## ASB2 – Ankyrin repeat and SOCS box protein 2, Homo sapiens

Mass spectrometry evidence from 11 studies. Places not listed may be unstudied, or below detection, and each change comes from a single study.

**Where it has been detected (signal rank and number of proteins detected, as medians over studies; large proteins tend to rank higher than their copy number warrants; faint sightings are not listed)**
- skeletal muscle; #1600 of 3600 (4 studies, 630 to 2600)
- skeletal muscle fibers; #1300 of 2200 (1 study)
- soleus muscle; #1800 of 3600 (1 study)
- lymphoma cell lines; #4800 of 9100 (1 study)
- RC-K8 cells; #4500 of 7800 (1 study)

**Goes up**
- day 60 vs day 5 of maturation, wild type [human iPSC-derived cardiomyocytes]: quantified only in WT day 60 flat (n=3)
- 100 nM carfilzomib (4 h) vs DMSO [human OPM2 multiple myeloma cells]: 1.4× (n=3)
- JNJ-64619178 plus indisulam (96 h) vs DMSO [human PSN1 pancreatic cancer cells]: 1.5× (n=8)